HSD17B14 (hydroxysteroid (17-beta) dehydrogenase 14) in Sus scrofa [ENSSSCP00000003396]

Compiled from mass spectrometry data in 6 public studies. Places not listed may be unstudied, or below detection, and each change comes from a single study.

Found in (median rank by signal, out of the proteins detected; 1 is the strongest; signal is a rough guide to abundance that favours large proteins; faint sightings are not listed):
peripheral blood mononuclear cells | no. 930 of 2800 (1 study)
left ventricle | no. 1300 of 5000 (1 study)
lung lower lobe | no. 1100 of 3200 (1 study)
right ventricle | no. 1600 of 5000 (1 study)
lung upper lobe | no. 1300 of 2900 (1 study)
lung | no. 1300 of 2400 (1 study)
right atrium | no. 2100 of 5200 (1 study)
left atrium | no. 2300 of 5200 (1 study)

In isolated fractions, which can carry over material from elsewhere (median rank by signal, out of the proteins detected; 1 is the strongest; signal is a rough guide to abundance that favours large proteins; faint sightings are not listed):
seminal plasma, extracellular vesicles | no. 330 of 1400 (2 studies, 240 to 420)